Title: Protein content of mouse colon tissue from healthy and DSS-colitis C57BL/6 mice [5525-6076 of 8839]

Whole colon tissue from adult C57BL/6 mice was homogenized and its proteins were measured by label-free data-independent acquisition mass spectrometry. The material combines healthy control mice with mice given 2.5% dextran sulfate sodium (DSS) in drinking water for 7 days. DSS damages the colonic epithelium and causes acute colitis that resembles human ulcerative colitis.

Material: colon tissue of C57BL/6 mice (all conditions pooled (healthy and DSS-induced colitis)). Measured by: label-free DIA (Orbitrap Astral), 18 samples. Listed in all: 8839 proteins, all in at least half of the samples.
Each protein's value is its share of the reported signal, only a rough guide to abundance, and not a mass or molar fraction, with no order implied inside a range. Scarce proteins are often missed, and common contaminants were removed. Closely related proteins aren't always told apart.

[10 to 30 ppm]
gene,description
Aagab,Alpha- and gamma-adaptin-binding protein p34
Abca13,ATP-binding cassette sub-family A member 13
Abca2,ATP-binding cassette sub-family A member 2
Abi3,ABI gene family member 3
Abitram,Protein Abitram
Ablim2,Actin-binding LIM protein 2
Acp3,Prostatic acid phosphatase
Actr5,Actin-related protein 5
Adam17,Disintegrin and metalloproteinase domain-containing protein 17
Adck1,AarF domain-containing protein kinase 1
Adck5,Uncharacterized aarF domain-containing protein kinase 5
Adhfe1,"Hydroxyacid-oxoacid transhydrogenase, mitochondrial"
Afap1,Actin filament-associated protein 1
Afap1l2,Actin filament-associated protein 1-like 2
Aff1,AF4/FMR2 family member 1
Agap1,"Arf-GAP with GTPase, ANK repeat and PH domain-containing protein 1"
Agt,Angiotensinogen
Ahsa2,Activator of 90 kDa heat shock protein ATPase homolog 2
Akap10,"A-kinase anchor protein 10, mitochondrial"
Akt3,RAC-gamma serine/threonine-protein kinase
Alg1,Chitobiosyldiphosphodolichol beta-mannosyltransferase
Alg14,UDP-N-acetylglucosamine transferase subunit ALG14
Alg6,"Dolichyl pyrophosphate Man9GlcNAc2 alpha-1,3-glucosyltransferase"
Amph,Amphiphysin
Ankle2,Ankyrin repeat and LEM domain-containing protein 2
Ankrd27,Ankyrin repeat domain-containing protein 27
Antkmt,Adenine nucleotide translocase lysine N-methyltransferase
Ap1s2,AP-1 complex subunit sigma-2
Aph1a,Gamma-secretase subunit APH-1A
Apod,Apolipoprotein D
Arfrp1,ADP-ribosylation factor-related protein 1
Arg2,"Arginase-2, mitochondrial"
Arhgap10,Rho GTPase-activating protein 10
Arhgap6,Rho GTPase-activating protein 6
Arhgef17,Rho guanine nucleotide exchange factor 17
Arhgef25,Rho guanine nucleotide exchange factor 25
Arl2bp,ADP-ribosylation factor-like protein 2-binding protein
Armt1,Damage-control phosphatase ARMT1
Arrb2,Beta-arrestin-2
Arrdc1,Arrestin domain-containing protein 1
Asap1,"Arf-GAP with SH3 domain, ANK repeat and PH domain-containing protein 1"
B3galt6,"Beta-1,3-galactosyltransferase 6"
Bace2,Beta-secretase 2
Bcap29,B-cell receptor-associated protein 29
Bcas3,BCAS3 microtubule associated cell migration factor
Bche,Cholinesterase
Bcr,Breakpoint cluster region protein
Bloc1s1,Biogenesis of lysosome-related organelles complex 1 subunit 1
Bloc1s2,Biogenesis of lysosome-related organelles complex 1 subunit 2
Bloc1s3,Biogenesis of lysosome-related organelles complex 1 subunit 3
Braf,Serine/threonine-protein kinase B-raf
Brd1,Bromodomain-containing protein 1
C1ra,Complement C1r-A subcomponent
C1s1,Complement C1s-1 subcomponent
C2cd2l,Phospholipid transfer protein C2CD2L
C8b,Complement component C8 beta chain
Cachd1,VWFA and cache domain-containing protein 1
Cadps2,Calcium-dependent secretion activator 2
Cav2,Caveolin-2
Cbll1,E3 ubiquitin-protein ligase Hakai
Ccdc141,Coiled-coil domain-containing protein 141
Ccdc186,Coiled-coil domain-containing protein 186
Ccnk,Cyclin-K
Ccnyl1,Cyclin-Y-like protein 1
Cd22,B-cell receptor CD22
Cd300ld3,CMRF35-like molecule 3
Cd5,T-cell surface glycoprotein CD5
Cdc42bpg,Serine/threonine-protein kinase MRCK gamma
Cdk12,Cyclin-dependent kinase 12
Cdk2ap1,Cyclin-dependent kinase 2-associated protein 1
Cdkn2aipnl,CDKN2AIP N-terminal-like protein
Cdx1,Homeobox protein CDX-1
Celsr3,Cadherin EGF LAG seven-pass G-type receptor 3
Cend1,Cell cycle exit and neuronal differentiation protein 1
Cenpc,Centromere protein C
Cetn2,Centrin-2
Cgnl1,Cingulin-like protein 1
Chchd5,Coiled-coil-helix-coiled-coil-helix domain-containing protein 5
Chd1l,Chromodomain-helicase-DNA-binding protein 1-like
Cip2a,Protein CIP2A
Clca3a1,Calcium-activated chloride channel regulator 3A-1
Clcn3,H(+)/Cl(-) exchange transporter 3
Cldn15,Claudin-15
Clec4a,C-type lectin domain family 4 member A
Clstn1,Calsyntenin-1
Cmss1,Protein CMSS1
Cnep1r1,Nuclear envelope phosphatase-regulatory subunit 1
Col6a5,Collagen alpha-5(VI) chain
Commd6,COMM domain-containing protein 6
Coq7,"NADPH-dependent 3-demethoxyubiquinone 3-hydroxylase, mitochondrial"
Cox16,"Cytochrome c oxidase assembly protein COX16 homolog, mitochondrial"
Cpeb4,Cytoplasmic polyadenylation element-binding protein 4
Creb1,Cyclic AMP-responsive element-binding protein 1
Crebbp,Histone lysine acetyltransferase CREBBP
Ctdnep1,CTD nuclear envelope phosphatase 1
Ctdsp1,Carboxy-terminal domain RNA polymerase II polypeptide A small phosphatase 1
Ctsf,Cathepsin F
Ctu1,Cytoplasmic tRNA 2-thiolation protein 1
Custos,Protein CUSTOS
Cutc,Copper homeostasis protein cutC homolog
Cwh43,PGAP2-interacting protein
Cyb561d2,Transmembrane reductase CYB561D2
Cyb5d2,Neuferricin
Cyp2f2,Cytochrome P450 2F2
Cyth2,Cytohesin-2
Daam2,Disheveled-associated activator of morphogenesis 2
Dcun1d5,DCN1-like protein 5
Ddb2,DNA damage-binding protein 2
Ddr1,Epithelial discoidin domain-containing receptor 1
Ddx56,Probable ATP-dependent RNA helicase DDX56
Def6,Differentially expressed in FDCP 6
Degs1,Sphingolipid delta(4)-desaturase DES1
Dennd6a,Protein DENND6A
Dimt1,Dimethyladenosine transferase
Dipk2a,Divergent protein kinase domain 2A
Dmap1,DNA methyltransferase 1-associated protein 1
Dmtn,Dematin
Dnaaf5,Dynein axonemal assembly factor 5
Dnajb12,DnaJ homolog subfamily B member 12
Dnajb2,DnaJ homolog subfamily B member 2
Dnph1,5-hydroxymethyl-dUMP N-hydrolase
Dock11,Dedicator of cytokinesis protein 11
Dop1b,Protein DOP1B
Dph1,2-(3-amino-3-carboxypropyl)histidine synthase subunit 1
Dph5,Diphthine methyl ester synthase
Dpy19l1,Protein C-mannosyl-transferase DPY19L1
Duoxa2,Dual oxidase maturation factor 2
Dvl3,Segment polarity protein dishevelled homolog DVL-3
E2f4,Transcription factor E2F4
Ednra,Endothelin-1 receptor
Eef1a2,Elongation factor 1-alpha 2
Ehmt1,Histone-lysine N-methyltransferase EHMT1
Eif2ak2,"Interferon-induced, double-stranded RNA-activated protein kinase"
Elp6,Elongator complex protein 6
Eogt,EGF domain-specific O-linked N-acetylglucosamine transferase
Epha5,Ephrin type-A receptor 5
Erbb3,Receptor tyrosine-protein kinase erbB-3
Ercc6l,DNA excision repair protein ERCC-6-like
Esrra,Steroid hormone receptor ERR1
Evl,Ena/VASP-like protein
F12,Coagulation factor XII
F3,Tissue factor
F8a1,40-kDa huntingtin-associated protein
Fa2h,Fatty acid 2-hydroxylase
Fam241b,Protein FAM241B
Fars2,"Phenylalanine--tRNA ligase, mitochondrial"
Fbxl20,F-box/LRR-repeat protein 20
Fbxo30,F-box only protein 30
Fcf1,rRNA-processing protein FCF1 homolog
Fcgr1,High affinity immunoglobulin gamma Fc receptor I
Fgf1,Fibroblast growth factor 1
Fgfbp1,Fibroblast growth factor-binding protein 1
Fitm2,Acyl-coenzyme A diphosphatase FITM2
Fmc1,Protein FMC1 homolog
Fmod,Fibromodulin
Focad,Focadhesin
Folr2,Folate receptor beta
Foxk2,Forkhead box protein K2
Foxred1,FAD-dependent oxidoreductase domain-containing protein 1
Frk,Tyrosine-protein kinase FRK
Frmd4a,FERM domain-containing protein 4A
Fxyd5,FXYD domain-containing ion transport regulator 5
Gas1,Growth arrest-specific protein 1
Gas6,Growth arrest-specific protein 6
Gatb,"Glutamyl-tRNA(Gln) amidotransferase subunit B, mitochondrial"
Get1,Guided entry of tail-anchored proteins factor 1
Ggcx,Vitamin K-dependent gamma-carboxylase
Ghdc,GH3 domain-containing protein
Gimap1,GTPase IMAP family member 1
Glrx2,"Glutaredoxin-2, mitochondrial"
Gmeb1,Glucocorticoid modulatory element-binding protein 1
Gmeb2,Glucocorticoid modulatory element-binding protein 2
Gng4,Guanine nucleotide-binding protein G(I)/G(S)/G(O) subunit gamma-4
Gnpat,Dihydroxyacetone phosphate acyltransferase
Gon4l,GON-4-like protein
Gpc6,Glypican-6
Gpnmb,Transmembrane glycoprotein NMB
Gpt2,Alanine aminotransferase 2
Gspt2,Eukaryotic peptide chain release factor GTP-binding subunit ERF3B
Gtf2a1,Transcription initiation factor IIA subunit 1
Gtf2e1,General transcription factor IIE subunit 1
Gtf3c1,General transcription factor 3C polypeptide 1
H2-Q7,"H-2 class I histocompatibility antigen, Q7 alpha chain"
Hax1,HCLS1-associated protein X-1
Hdac3,Histone deacetylase 3
Hdac4,Histone deacetylase 4
Heatr5a,HEAT repeat-containing protein 5A
Heg1,Protein HEG homolog 1
Hemk2,Methyltransferase HEMK2
Hepacam2,HEPACAM family member 2
Herpud1,Homocysteine-responsive endoplasmic reticulum-resident ubiquitin-like domain member 1 protein
Hhatl,Protein-cysteine N-palmitoyltransferase HHAT-like protein
Hoga1,"4-hydroxy-2-oxoglutarate aldolase, mitochondrial"
Icmt,Protein-S-isoprenylcysteine O-methyltransferase
Ift22,Intraflagellar transport protein 22 homolog
Igf1r,Insulin-like growth factor 1 receptor
Ikbkb,Inhibitor of nuclear factor kappa-B kinase subunit beta
Il10rb,Interleukin-10 receptor subunit beta
Impact,Protein IMPACT
Impdh1,Inosine-5'-monophosphate dehydrogenase 1
Inpp5k,Inositol polyphosphate 5-phosphatase K
Ints2,Integrator complex subunit 2
Ipo13,Importin-13
Isca1,"Iron-sulfur cluster assembly 1 homolog, mitochondrial"
Isy1,Pre-mRNA-splicing factor ISY1 homolog
Itga4,Integrin alpha-4
Itga8,Integrin alpha-8
Jakmip1,Janus kinase and microtubule-interacting protein 1
Jmjd6,Bifunctional arginine demethylase and lysyl-hydroxylase JMJD6
Jund,Transcription factor JunD
Katnal1,Katanin p60 ATPase-containing subunit A-like 1
Kcmf1,E3 ubiquitin-protein ligase KCMF1
Kcnab2,Voltage-gated potassium channel subunit beta-2
Kctd5,BTB/POZ domain-containing protein KCTD5
Kdelr1,ER lumen protein-retaining receptor 1
Kdm2a,Lysine-specific demethylase 2A
Khk,Ketohexokinase
Khnyn,Protein KHNYN
Kif1a,Kinesin-like protein KIF1A
Kif3b,Kinesin-like protein KIF3B
Kif4,Chromosome-associated kinesin KIF4
Kin,DNA/RNA-binding protein KIN17
Kirrel1,Kin of IRRE-like protein 1
Klf4,Krueppel-like factor 4
Klhdc4,Kelch domain-containing protein 4
Ksr1,Kinase suppressor of Ras 1
Kynu,Kynureninase
Lage3,EKC/KEOPS complex subunit Lage3
Lamb3,Laminin subunit beta-3
Ldlrap1,Low density lipoprotein receptor adapter protein 1
Lgals2,Galectin-2
Lgals8,Galectin-8
Lgr4,Leucine-rich repeat-containing G-protein coupled receptor 4
Lias,"Lipoyl synthase, mitochondrial"
Lpgat1,Acyl-CoA:lysophosphatidylglycerol acyltransferase 1
Lpin1,Phosphatidate phosphatase LPIN1
Lrch2,Leucine-rich repeat and calponin homology domain-containing protein 2
Lsr,Lipolysis-stimulated lipoprotein receptor
Lyst,Lysosomal-trafficking regulator
Lzts3,Leucine zipper putative tumor suppressor 3
Mab21l2,Protein mab-21-like 2
Magi1,"Membrane-associated guanylate kinase, WW and PDZ domain-containing protein 1"
Map2k7,Dual specificity mitogen-activated protein kinase kinase 7
Mars2,"Methionine--tRNA ligase, mitochondrial"
Mbd3,Methyl-CpG-binding domain protein 3
Mbnl2,Muscleblind-like protein 2
Mcur1,Mitochondrial calcium uniporter regulator 1
Mdc1,Mediator of DNA damage checkpoint protein 1
Mea1,Male-enhanced antigen 1
Meak7,MTOR-associated protein MEAK7
Med14,Mediator of RNA polymerase II transcription subunit 14
Med16,Mediator of RNA polymerase II transcription subunit 16
Mettl9,Protein-L-histidine N-pros-methyltransferase
Mfsd5,Molybdate-anion transporter
Mib1,E3 ubiquitin-protein ligase MIB1
Mill2,MHC class I-like protein MILL2
Mlf2,Myeloid leukemia factor 2
Mlst8,Target of rapamycin complex subunit LST8
Mmp2,72 kDa type IV collagenase
Mms22l,Protein MMS22-like
Mob3b,MOB kinase activator 3B
Mospd2,Motile sperm domain-containing protein 2
Mphosph10,U3 small nucleolar ribonucleoprotein protein MPP10
Mpv17l2,Mpv17-like protein 2
Mpzl2,Myelin protein zero-like protein 2
Mrps18c,Small ribosomal subunit protein bS18m
Mthfr,Methylenetetrahydrofolate reductase (NADPH)
Mthfsd,Methenyltetrahydrofolate synthase domain-containing protein
Mtif3,"Translation initiation factor IF-3, mitochondrial"
Mtrf1l,"Peptide chain release factor 1-like, mitochondrial"
Myct1,Myc target protein 1
Myo19,Unconventional myosin-XIX
Myo9a,Unconventional myosin-IXa
Naalad2,N-acetylated-alpha-linked acidic dipeptidase 2
Nabp2,SOSS complex subunit B1
Nbn,Nibrin
Ncapd3,Condensin-2 complex subunit D3
Ncor2,Nuclear receptor corepressor 2
Nes,Nestin
Nf1,Neurofibromin
Nfic,Nuclear factor 1 C-type
Nfix,Nuclear factor 1 X-type
Nfyc,Nuclear transcription factor Y subunit gamma
Ngef,Ephexin-1
Nmnat1,Nicotinamide/nicotinic acid mononucleotide adenylyltransferase 1
Noa1,Nitric oxide-associated protein 1
Noc4l,Nucleolar complex protein 4 homolog
Nol10,Nucleolar protein 10
Nol11,Nucleolar protein 11
Nol4l,Nucleolar protein 4-like
Nox1,NADPH oxidase 1
Nr2c2ap,Nuclear receptor 2C2-associated protein
Nrp1,Neuropilin-1
Nsa2,Ribosome biogenesis protein NSA2 homolog
Nsd2,Histone-lysine N-methyltransferase NSD2
Nsun4,5-cytosine rRNA methyltransferase NSUN4
Nudt12,NAD-capped RNA hydrolase NUDT12
Nudt8,Mitochondrial coenzyme A diphosphatase NUDT8
Nufip2,FMR1-interacting protein NUFIP2
Ocrl,Inositol polyphosphate 5-phosphatase OCRL
Olfml3,Olfactomedin-like protein 3
Osbpl11,Oxysterol-binding protein-related protein 11
Osbpl8,Oxysterol-binding protein-related protein 8
Otud4,OTU domain-containing protein 4
Otud7b,OTU domain-containing protein 7B
Otulinl,Inactive ubiquitin thioesterase OTULINL
Ovca2,Esterase OVCA2
Oxld1,Oxidoreductase-like domain-containing protein 1
P01750,Ig heavy chain V region 102
Pacsin1,Protein kinase C and casein kinase substrate in neurons protein 1
Pals1,Protein PALS1
Paqr4,Progestin and adipoQ receptor family member 4
Pard3b,Partitioning defective 3 homolog B
Parp2,Poly [ADP-ribose] polymerase 2
Patj,InaD-like protein
Pbk,Lymphokine-activated killer T-cell-originated protein kinase
Pbld2,Phenazine biosynthesis-like domain-containing protein 2
Pcf11,Pre-mRNA cleavage complex 2 protein Pcf11
Pcid2,PCI domain-containing protein 2
Pcmtd2,Protein-L-isoaspartate O-methyltransferase domain-containing protein 2
Pde8b,"High affinity cAMP-specific and IBMX-insensitive 3',5'-cyclic phosphodiesterase 8B"
Pdpn,Podoplanin
Pdss1,All trans-polyprenyl-diphosphate synthase PDSS1
Pet100,"Protein PET100 homolog, mitochondrial"
Pex11b,Peroxisomal membrane protein 11B
Pf4,Platelet factor 4
Phf10,PHD finger protein 10
Phf24,PHD finger protein 24
Pigw,Glucosaminyl-phosphatidylinositol-acyltransferase PIGW
Pih1d1,PIH1 domain-containing protein 1
Pisd,"Phosphatidylserine decarboxylase proenzyme, mitochondrial"
Pkp1,Plakophilin-1
Pla2g4c,Cytosolic phospholipase A2 gamma
Plekhh3,Pleckstrin homology domain-containing family H member 3
Pllp,Plasmolipin
Pltp,Phospholipid transfer protein
Pold2,DNA polymerase delta subunit 2
Popdc2,Popeye domain-containing protein 2
Ppfibp2,Liprin-beta-2
Ppil3,Peptidyl-prolyl cis-trans isomerase-like 3
Ppm1f,Protein phosphatase 1F
Ppp1r11,E3 ubiquitin-protein ligase PPP1R11
Ppp1r37,Protein phosphatase 1 regulatory subunit 37
Prepl,Prolyl endopeptidase-like
Prkci,Protein kinase C iota type
Prkrip1,PRKR-interacting protein 1
Prpf39,Pre-mRNA-processing factor 39
Ptgs2,Prostaglandin G/H synthase 2
Ptpn3,Tyrosine-protein phosphatase non-receptor type 3
Ptprg,Receptor-type tyrosine-protein phosphatase gamma
Ptprn,Receptor-type tyrosine-protein phosphatase-like N
Pxylp1,2-phosphoxylose phosphatase 1
Pyroxd1,Pyridine nucleotide-disulfide oxidoreductase domain-containing protein 1
Q3U6N9,UPF0488 protein C8orf33 homolog
Q8WUR0,Protein C19orf12 homolog
Qrich1,Transcriptional regulator QRICH1
Rab13,Ras-related protein Rab-13
Rab19,Ras-related protein Rab-19
Rab28,Ras-related protein Rab-28
Rab3ip,Rab-3A-interacting protein
Rab6b,Ras-related protein Rab-6B
Rabl3,Rab-like protein 3
Ralbp1,RalA-binding protein 1
Ralgapa2,Ral GTPase-activating protein subunit alpha-2
Ramac,RNA guanine-N7 methyltransferase activating subunit
Rasip1,Ras-interacting protein 1
Rbck1,RanBP-type and C3HC4-type zinc finger-containing protein 1
Rbm28,RNA-binding protein 28
Rbm5,RNA-binding protein 5
Rbpj,Recombining binding protein suppressor of hairless
Rc3h1,Roquin-1
Rcc1l,RCC1-like G exchanging factor-like protein
Rce1,CAAX prenyl protease 2
Rcsd1,CapZ-interacting protein
Rdh16,Retinol dehydrogenase 16
Recql,ATP-dependent DNA helicase Q1
Rft1,Man(5)GlcNAc(2)-PP-dolichol translocation protein RFT1
Rgma,Repulsive guidance molecule A
Rhbdl2,Rhomboid-related protein 2
Rmdn2,Regulator of microtubule dynamics protein 2
Rnf185,E3 ubiquitin-protein ligase RNF185
Rngtt,mRNA-capping enzyme
Rpap1,RNA polymerase II-associated protein 1
Rpf1,Ribosome production factor 1
Rpp40,Ribonuclease P protein subunit p40
Rps6ka2,Ribosomal protein S6 kinase alpha-2
Rps6kb1,Ribosomal protein S6 kinase beta-1
Rraga,Ras-related GTP-binding protein A
Rsl24d1,Probable ribosome biogenesis protein RLP24
Rsrc1,Serine/Arginine-related protein 53
Rtf2,Replication termination factor 2
Rundc1,RUN domain-containing protein 1
S100a8,Protein S100-A8
S100b,Protein S100-B
Saal1,Protein SAAL1
Sap30bp,SAP30-binding protein
Sardh,"Sarcosine dehydrogenase, mitochondrial"
Sat2,Thialysine N-epsilon-acetyltransferase
Sbf2,Myotubularin-related protein 13
Sbno1,Protein strawberry notch homolog 1
Sbno2,Protein strawberry notch homolog 2
Scamp5,Secretory carrier-associated membrane protein 5
Sdhaf1,"Succinate dehydrogenase assembly factor 1, mitochondrial"
Sdsl,Serine dehydratase-like
Senp3,Sentrin-specific protease 3
Serinc2,Serine incorporator 2
Serinc5,Serine incorporator 5
Serpina10,Protein Z-dependent protease inhibitor
Serpine2,Glia-derived nexin
Serpinf1,Pigment epithelium-derived factor
Setd2,Histone-lysine N-methyltransferase SETD2
Sft2d2,Vesicle transport protein SFT2B
Sgk2,Serine/threonine-protein kinase Sgk2
Sgpp2,Sphingosine-1-phosphate phosphatase 2
Sh3yl1,SH3 domain-containing YSC84-like protein 1
Shkbp1,SH3KBP1-binding protein 1
Shroom3,Protein Shroom3
Sik3,Serine/threonine-protein kinase SIK3
Sipa1l1,Signal-induced proliferation-associated 1-like protein 1
Slc12a8,Solute carrier family 12 member 8
Slc16a3,Monocarboxylate transporter 4
Slc25a32,Solute carrier family 25 member 32
Slc25a44,Solute carrier family 25 member 44
Slc25a51,Mitochondrial nicotinamide adenine dinucleotide transporter SLC25A51
Slc2a4,"Solute carrier family 2, facilitated glucose transporter member 4"
Slc38a1,Sodium-coupled neutral amino acid symporter 1
Slc39a4,Zinc transporter ZIP4
Slfn5,Schlafen family member 5
Smad3,Mothers against decapentaplegic homolog 3
Smc5,Structural maintenance of chromosomes protein 5
Smim14,Small integral membrane protein 14
Snapin,SNARE-associated protein Snapin
Sncb,Beta-synuclein
Snta1,Alpha-1-syntrophin
Sntg2,Gamma-2-syntrophin
Sos1,Son of sevenless homolog 1
Sowahb,Ankyrin repeat domain-containing protein SOWAHB
Sowahc,Ankyrin repeat domain-containing protein SOWAHC
Sp1,Transcription factor Sp1
Spn,Leukosialin
Spryd7,SPRY domain-containing protein 7
Srbd1,S1 RNA-binding domain-containing protein 1
Srek1,Splicing regulatory glutamine/lysine-rich protein 1
Ssbp3,Single-stranded DNA-binding protein 3
Ssc5d,Soluble scavenger receptor cysteine-rich domain-containing protein SSC5D
St6galnac2,"Alpha-N-acetylgalactosaminide alpha-2,6-sialyltransferase 2"
St7,Suppressor of tumorigenicity 7 protein
Stard4,StAR-related lipid transfer protein 4
Stau2,Double-stranded RNA-binding protein Staufen homolog 2
Sts,Steryl-sulfatase
Styk1,Tyrosine-protein kinase STYK1
Suz12,Polycomb protein Suz12
Svs3a,Seminal vesicle secretory protein 3A
Syf2,Pre-mRNA-splicing factor SYF2
Syvn1,E3 ubiquitin-protein ligase synoviolin
Tab1,TGF-beta-activated kinase 1 and MAP3K7-binding protein 1
Tacc2,Transforming acidic coiled-coil-containing protein 2
Taf1,Transcription initiation factor TFIID subunit 1
Taf12,Transcription initiation factor TFIID subunit 12
Taf5,Transcription initiation factor TFIID subunit 5
Tarbp2,RISC-loading complex subunit TARBP2
Tbc1d2b,TBC1 domain family member 2B
Tbl1xr1,F-box-like/WD repeat-containing protein TBL1XR1
Tdrd3,Tudor domain-containing protein 3
Tdrd7,Tudor domain-containing protein 7
Tead1,Transcriptional enhancer factor TEF-1
Tex30,Testis-expressed protein 30
Tgfbr3,Transforming growth factor beta receptor type 3
Thada,tRNA (32-2'-O)-methyltransferase regulator THADA
Thbs3,Thrombospondin-3
Thoc7,THO complex subunit 7 homolog
Timm21,Mitochondrial import inner membrane translocase subunit Tim21
Timm29,Mitochondrial import inner membrane translocase subunit Tim29
Tlcd1,TLC domain-containing protein 1
Tle5,TLE family member 5
Tlr9,Toll-like receptor 9
Tm2d3,TM2 domain-containing protein 3
Tm4sf20,Transmembrane 4 L6 family member 20
Tm7sf3,Transmembrane 7 superfamily member 3
Tmc4,Voltage-gated chloride channel TMC4
Tmem102,Transmembrane protein 102
Tmem168,Transmembrane protein 168
Tmem177,Transmembrane protein 177
Tmem192,Transmembrane protein 192
Tmem236,Transmembrane protein 236
Tmem263,Transmembrane protein 263
Tmem41a,Transmembrane protein 41A
Tmem41b,Transmembrane protein 41B
Tmem50b,Transmembrane protein 50B
Tnip1,TNFAIP3-interacting protein 1
Tor4a,Torsin-4A
Tp53bp1,TP53-binding protein 1
Trappc2,Trafficking protein particle complex subunit 2
Trappc6a,Trafficking protein particle complex subunit 6A
Trim21,E3 ubiquitin-protein ligase TRIM21
Trim33,E3 ubiquitin-protein ligase TRIM33
Trim65,E3 ubiquitin-protein ligase TRIM65
Trmt61a,tRNA (adenine(58)-N(1))-methyltransferase catalytic subunit TRMT61A
Trpm2,Transient receptor potential cation channel subfamily M member 2
Trpv2,Transient receptor potential cation channel subfamily V member 2
Trrap,Transformation/transcription domain-associated protein
Tsc2,Tuberin
Tsen34,tRNA-splicing endonuclease subunit Sen34
Tspan14,Tetraspanin-14
Tspan2,Tetraspanin-2
Tssc4,U5 small nuclear ribonucleoprotein TSSC4
Tstd3,Thiosulfate sulfurtransferase/rhodanese-like domain-containing protein 3
Ttc9c,Tetratricopeptide repeat protein 9C
Tubb1,Tubulin beta-1 chain
Tusc3,Dolichyl-diphosphooligosaccharide--protein glycosyltransferase subunit TUSC3
Txndc15,Thioredoxin domain-containing protein 15
Txnl4a,Thioredoxin-like protein 4A
Tyk2,Non-receptor tyrosine-protein kinase TYK2
Tyms,Thymidylate synthase
Ubac1,Ubiquitin-associated domain-containing protein 1
Ubxn6,UBX domain-containing protein 6
Uck2,Uridine-cytidine kinase 2
Urm1,Ubiquitin-related modifier 1
Uros,Uroporphyrinogen-III synthase
Usp12,Ubiquitin carboxyl-terminal hydrolase 12
Usp25,Ubiquitin carboxyl-terminal hydrolase 25
Usp28,Ubiquitin carboxyl-terminal hydrolase 28
Usp43,Ubiquitin carboxyl-terminal hydrolase 43
Usp6nl,USP6 N-terminal-like protein
Utp14a,U3 small nucleolar RNA-associated protein 14 homolog A
Utp25,U3 small nucleolar RNA-associated protein 25 homolog
Utp6,U3 small nucleolar RNA-associated protein 6 homolog
Uxs1,UDP-glucuronic acid decarboxylase 1
Vcam1,Vascular cell adhesion protein 1
Vps54,Vacuolar protein sorting-associated protein 54
Vrk2,Serine/threonine-protein kinase VRK2
Vsir,V-type immunoglobulin domain-containing suppressor of T-cell activation
Wac,WW domain-containing adapter protein with coiled-coil
Was,Actin nucleation-promoting factor WAS
Washc3,WASH complex subunit 3
Wdr37,WD repeat-containing protein 37
Wdr46,WD repeat-containing protein 46
Wdr55,WD repeat-containing protein 55
Wdr75,WD repeat-containing protein 75
Wiz,Protein Wiz
Wwox,WW domain-containing oxidoreductase
Xirp2,Xin actin-binding repeat-containing protein 2
Xrcc4,DNA repair protein XRCC4
Ythdf1,YTH domain-containing family protein 1
Zdhhc21,Palmitoyltransferase ZDHHC21
Zdhhc5,Palmitoyltransferase ZDHHC5
Zfand1,AN1-type zinc finger protein 1
Zfand2b,AN1-type zinc finger protein 2B
Zmat2,Zinc finger matrin-type protein 2
Znf512,Zinc finger protein 512
Znhit6,Box C/D snoRNA protein 1
Zyg11b,Protein zyg-11 homolog B